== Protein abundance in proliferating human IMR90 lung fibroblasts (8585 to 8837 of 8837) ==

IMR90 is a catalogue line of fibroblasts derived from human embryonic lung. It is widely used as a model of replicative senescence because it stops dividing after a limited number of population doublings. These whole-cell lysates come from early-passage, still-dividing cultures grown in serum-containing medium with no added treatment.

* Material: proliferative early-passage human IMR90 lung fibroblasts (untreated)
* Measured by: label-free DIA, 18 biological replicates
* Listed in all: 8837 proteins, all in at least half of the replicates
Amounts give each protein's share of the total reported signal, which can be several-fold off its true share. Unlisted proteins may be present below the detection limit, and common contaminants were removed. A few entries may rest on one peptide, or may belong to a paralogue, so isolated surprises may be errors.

ESRRA: 0.067 ppm, found in 13 of 18; VGLL4: 0.067 ppm, found in 16 of 18; LIMD2: 0.066 ppm, found in 13 of 18; ZFHX3: 0.066 ppm, found in 15 of 18; ZNF274: 0.066 ppm, found in 11 of 18; C19orf25: 0.066 ppm, found in 10 of 18; RPS6KA6: 0.065 ppm, found in 10 of 18; HOXB7: 0.065 ppm, found in 10 of 18; XKR8: 0.065 ppm, found in 14 of 18; RNFT2: 0.064 ppm, found in 12 of 18; ESCO1: 0.064 ppm, found in 9 of 18; SPRED3: 0.064 ppm, found in 11 of 18; ARL13B: 0.063 ppm, found in 11 of 18; BCDIN3D: 0.063 ppm, found in 13 of 18; SNRNP35: 0.062 ppm, found in 11 of 18; NCR3LG1: 0.062 ppm, found in 10 of 18.
ASPHD1: 0.062 ppm, found in 9 of 18; ATG10: 0.062 ppm, found in 14 of 18; ELK1: 0.061 ppm, found in 16 of 18; NEU3: 0.061 ppm, found in 9 of 18; CNTN3: 0.059 ppm, found in 9 of 18; TRPC4: 0.059 ppm, found in 15 of 18; ATG4D: 0.059 ppm, found in 10 of 18; SLC2A13: 0.059 ppm, found in 13 of 18; RTN1: 0.059 ppm, found in 15 of 18; ENPP2: 0.058 ppm, found in 10 of 18; IGFBP2: 0.058 ppm, found in 13 of 18; ARSI: 0.058 ppm, found in 14 of 18; TEPSIN: 0.057 ppm, found in 15 of 18; TAB3: 0.057 ppm, found in 15 of 18; NRGN: 0.056 ppm, found in 9 of 18; ZHX1: 0.056 ppm, found in 17 of 18.
PTGS2: 0.056 ppm, found in 16 of 18; ADCK5: 0.056 ppm, found in 15 of 18; EVC: 0.055 ppm, found in 12 of 18; TTC33: 0.055 ppm, found in 13 of 18; CDC42EP5: 0.055 ppm, found in 11 of 18; LIN37: 0.054 ppm, found in 11 of 18; NUDT8: 0.054 ppm, found in 9 of 18; CGRRF1: 0.054 ppm, found in 12 of 18; THAP3: 0.054 ppm, found in 12 of 18; GPBP1: 0.053 ppm, found in 14 of 18; MAML1: 0.053 ppm, found in 14 of 18; SMUG1: 0.053 ppm, found in 14 of 18; SLC25A42: 0.053 ppm, found in 12 of 18; FBXW4: 0.052 ppm, found in 10 of 18; SLC2A12: 0.052 ppm, found in 10 of 18; TNFRSF1B: 0.052 ppm, found in 15 of 18.
NLK: 0.052 ppm, found in 12 of 18; FAM76B: 0.051 ppm, found in 14 of 18; C16orf87: 0.051 ppm, found in 11 of 18; HAPSTR1: 0.051 ppm, found in 11 of 18; SNRNP48: 0.05 ppm, found in 11 of 18; CCNE1: 0.05 ppm, found in 12 of 18; ZNF445: 0.049 ppm, found in 13 of 18; UBXN2B: 0.049 ppm, found in 11 of 18; ZNF865: 0.048 ppm, found in 13 of 18; PPRC1: 0.048 ppm, found in 9 of 18; INPP5E: 0.048 ppm, found in 12 of 18; ZDHHC16: 0.048 ppm, found in 9 of 18; CENPS: 0.047 ppm, found in 9 of 18; DTWD1: 0.047 ppm, found in 13 of 18; WTIP: 0.047 ppm, found in 14 of 18; ABHD14A: 0.046 ppm, found in 10 of 18.
FBXO46: 0.046 ppm, found in 11 of 18; ZFAND5: 0.045 ppm, found in 13 of 18; FBXO31: 0.045 ppm, found in 11 of 18; HOXB6: 0.045 ppm, found in 14 of 18; LEPROTL1: 0.045 ppm, found in 13 of 18; SLC38A6: 0.045 ppm, found in 10 of 18; YY2: 0.044 ppm, found in 9 of 18; ZNF16: 0.044 ppm, found in 9 of 18; ANGEL1: 0.044 ppm, found in 10 of 18; UNKL: 0.044 ppm, found in 11 of 18; DIPK1A: 0.044 ppm, found in 13 of 18; MECOM: 0.043 ppm, found in 13 of 18; AP1S3: 0.043 ppm, found in 10 of 18; CASP8AP2: 0.043 ppm, found in 15 of 18; MNT: 0.042 ppm, found in 11 of 18; DTD2: 0.042 ppm, found in 13 of 18.
GRAMD4: 0.042 ppm, found in 15 of 18; GPATCH2: 0.042 ppm, found in 14 of 18; KIF3C: 0.041 ppm, found in 10 of 18; YAF2: 0.041 ppm, found in 11 of 18; SLC25A21: 0.041 ppm, found in 10 of 18; PHC1: 0.041 ppm, found in 11 of 18; GMCL1: 0.041 ppm, found in 10 of 18; RAP1B: 0.04 ppm, found in 9 of 18; ZNF770: 0.04 ppm, found in 10 of 18; PBX3: 0.04 ppm, found in 16 of 18; ZNF275: 0.04 ppm, found in 13 of 18; GRK3: 0.04 ppm, found in 13 of 18; SHROOM1: 0.039 ppm, found in 16 of 18; CXXC5: 0.039 ppm, found in 11 of 18; GYPC: 0.038 ppm, found in 11 of 18; LRP4: 0.038 ppm, found in 13 of 18.
SLF2: 0.038 ppm, found in 10 of 18; PHLPP1: 0.038 ppm, found in 13 of 18; UMAD1: 0.038 ppm, found in 17 of 18; SPATA13: 0.038 ppm, found in 10 of 18; MDK: 0.038 ppm, found in 11 of 18; STK32C: 0.037 ppm, found in 14 of 18; STRADB: 0.037 ppm, found in 14 of 18; PECR: 0.037 ppm, found in 12 of 18; OSCP1: 0.037 ppm, found in 12 of 18; NOL4L: 0.037 ppm; RFX7: 0.036 ppm, found in 14 of 18; ZC3H3: 0.036 ppm, found in 13 of 18; ZNF302: 0.035 ppm, found in 14 of 18; PANK1: 0.035 ppm, found in 12 of 18; SATB2: 0.035 ppm, found in 12 of 18; PTTG1: 0.035 ppm, found in 13 of 18.
EVC2: 0.034 ppm, found in 9 of 18; ASB7: 0.034 ppm, found in 11 of 18; EZH1: 0.034 ppm, found in 10 of 18; NCOA1: 0.033 ppm, found in 14 of 18; DIXDC1: 0.033 ppm, found in 13 of 18; AXIN1: 0.033 ppm, found in 14 of 18; PLEK2: 0.032 ppm, found in 14 of 18; MAST4: 0.032 ppm, found in 15 of 18; MMP24OS: 0.032 ppm, found in 12 of 18; HMGN5: 0.032 ppm, found in 12 of 18; CEP72: 0.032 ppm, found in 10 of 18; FBXO10: 0.031 ppm, found in 10 of 18; FAIM: 0.031 ppm, found in 10 of 18; SH3BP5: 0.031 ppm, found in 15 of 18; SREK1IP1: 0.031 ppm, found in 11 of 18; TASP1: 0.03 ppm, found in 11 of 18.
CDKN1B: 0.03 ppm, found in 10 of 18; ZNF358: 0.029 ppm, found in 13 of 18; SMAD1: 0.029 ppm, found in 16 of 18; ZNF561: 0.029 ppm, found in 13 of 18; JADE3: 0.028 ppm, found in 10 of 18; GYG2: 0.028 ppm, found in 15 of 18; DTNA: 0.028 ppm, found in 16 of 18; ZXDC: 0.027 ppm, found in 10 of 18; TUB: 0.027 ppm, found in 14 of 18; WWC1: 0.027 ppm, found in 12 of 18; SMAD6: 0.027 ppm, found in 11 of 18; SH2B3: 0.027 ppm, found in 12 of 18; TAPBPL: 0.026 ppm, found in 13 of 18; TCF19: 0.026 ppm, found in 14 of 18; POU2F1: 0.025 ppm, found in 16 of 18; ZMAT3: 0.025 ppm, found in 14 of 18.
KALRN: 0.025 ppm, found in 11 of 18; CHST7: 0.025 ppm, found in 15 of 18; SORL1: 0.024 ppm, found in 12 of 18; RASGRF2: 0.024 ppm, found in 11 of 18; ARHGAP39: 0.024 ppm, found in 13 of 18; ELF4: 0.023 ppm, found in 9 of 18; GAREM1: 0.023 ppm, found in 11 of 18; ZBTB7A: 0.023 ppm, found in 14 of 18; F2RL1: 0.023 ppm, found in 14 of 18; PPP1R12B: 0.023 ppm, found in 12 of 18; SETD5: 0.022 ppm, found in 10 of 18; ELFN1: 0.022 ppm, found in 12 of 18; OTUD3: 0.022 ppm, found in 16 of 18; ADIPOR1: 0.021 ppm, found in 12 of 18; UBN2: 0.021 ppm, found in 12 of 18; TBXA2R: 0.021 ppm, found in 9 of 18.
LDB3: 0.021 ppm, found in 13 of 18; ZFP90: 0.02 ppm, found in 12 of 18; SLC29A4: 0.02 ppm, found in 12 of 18; PIGX: 0.02 ppm, found in 9 of 18; TMEM242: 0.02 ppm, found in 9 of 18; FKBPL: 0.02 ppm, found in 12 of 18; FAM117B: 0.02 ppm, found in 11 of 18; OSBPL7: 0.019 ppm, found in 10 of 18; ZNF324: 0.019 ppm, found in 14 of 18; CAPRIN2: 0.019 ppm, found in 10 of 18; MLLT10: 0.019 ppm, found in 14 of 18; EPHB1: 0.019 ppm, found in 10 of 18; ZNG1B: 0.019 ppm, found in 13 of 18; TIGD2: 0.019 ppm, found in 13 of 18; LIN52: 0.019 ppm, found in 10 of 18; CSRNP2: 0.019 ppm, found in 9 of 18.
CD164: 0.018 ppm, found in 15 of 18; SYNGR3: 0.018 ppm, found in 10 of 18; NFIA: 0.018 ppm, found in 11 of 18; MRNIP: 0.018 ppm, found in 9 of 18; SLX4IP: 0.018 ppm, found in 12 of 18; SLC9B2: 0.017 ppm, found in 10 of 18; C9orf85: 0.017 ppm, found in 13 of 18; C1orf159: 0.016 ppm, found in 11 of 18; DRAM2: 0.016 ppm, found in 11 of 18; SLC16A4: 0.016 ppm, found in 11 of 18; SNAPC5: 0.016 ppm, found in 9 of 18; ATXN7L3: 0.015 ppm, found in 13 of 18; SOX11: 0.015 ppm, found in 13 of 18; ZNF639: 0.015 ppm, found in 11 of 18; PLPPR2: 0.015 ppm, found in 9 of 18; CYB5D2: 0.015 ppm, found in 12 of 18.
RAB11A: 0.015 ppm, found in 9 of 18; GTDC1: 0.014 ppm, found in 11 of 18; ARHGEF26: 0.014 ppm, found in 9 of 18; PRR16: 0.014 ppm, found in 13 of 18; SRSF8: 0.014 ppm, found in 10 of 18; ZNF608: 0.014 ppm, found in 10 of 18; ZBTB7B: 0.013 ppm, found in 10 of 18; SLC25A28: 0.013 ppm, found in 11 of 18; MAFK: 0.013 ppm, found in 12 of 18; RNF150: 0.013 ppm, found in 11 of 18; CEP63: 0.013 ppm, found in 11 of 18; CELSR2: 0.012 ppm, found in 9 of 18; ADAMTS7: 0.012 ppm, found in 9 of 18; PCGF1: 0.012 ppm, found in 11 of 18; PCGF2: 0.012 ppm, found in 15 of 18; RAP1GAP2: 0.011 ppm, found in 13 of 18.
ZNF496: 0.011 ppm, found in 13 of 18; ZFPM1: 0.011 ppm, found in 12 of 18; FOXN3: 0.011 ppm, found in 10 of 18; FXYD5: 0.011 ppm, found in 13 of 18; EIF4E3: 0.011 ppm, found in 12 of 18; TFPI2: 0.01 ppm, found in 9 of 18; KMT5B: 0.01 ppm, found in 14 of 18; PIK3IP1: 0.01 ppm, found in 9 of 18; RBM38: 0.0098 ppm, found in 11 of 18; RPGR: 0.0097 ppm, found in 9 of 18; MDM4: 0.0091 ppm, found in 13 of 18; WHAMM: 0.0087 ppm, found in 9 of 18; WDR5B: 0.0082 ppm, found in 15 of 18; CEP112: 0.0076 ppm, found in 15 of 18; PRDM15: 0.0075 ppm, found in 14 of 18; ZFP36: 0.0074 ppm, found in 13 of 18.
KDM4C: 0.0074 ppm, found in 11 of 18; CDKL5: 0.0071 ppm, found in 14 of 18; NHS: 0.007 ppm, found in 12 of 18; PGBD2: 0.0069 ppm, found in 9 of 18; MOSPD3: 0.0068 ppm, found in 10 of 18; FBXL7: 0.0067 ppm, found in 11 of 18; LARGE1: 0.0067 ppm, found in 10 of 18; ZFX: 0.0064 ppm, found in 12 of 18; USP42: 0.0062 ppm, found in 9 of 18; SGO1: 0.0061 ppm, found in 11 of 18; ADM: 0.0049 ppm, found in 10 of 18; IQSEC2: 0.0048 ppm, found in 9 of 18; MAMLD1: 0.0047 ppm, found in 9 of 18; ZFP1: 0.0044 ppm, found in 10 of 18; ZNF765: 0.0043 ppm, found in 9 of 18; SS18L1: 0.0042 ppm, found in 12 of 18.
PPP1R3F: 0.0041 ppm, found in 11 of 18; METTL25B: 0.0039 ppm, found in 9 of 18; PITX2: 0.0038 ppm, found in 9 of 18; HTD2: 0.0035 ppm, found in 9 of 18; ZSCAN20: 0.003 ppm, found in 9 of 18; PLCL1: 0.0029 ppm, found in 9 of 18; ZNF808: 0.0028 ppm, found in 10 of 18; KAT6B: 0.0026 ppm, found in 11 of 18; CTSO: 0.0021 ppm, found in 9 of 18; ANKRD9: 0.002 ppm, found in 9 of 18; KIZ: 0.0015 ppm, found in 11 of 18; CADM4: 0.00093 ppm, found in 11 of 18; ZFAND3: 0.00065 ppm, found in 9 of 18.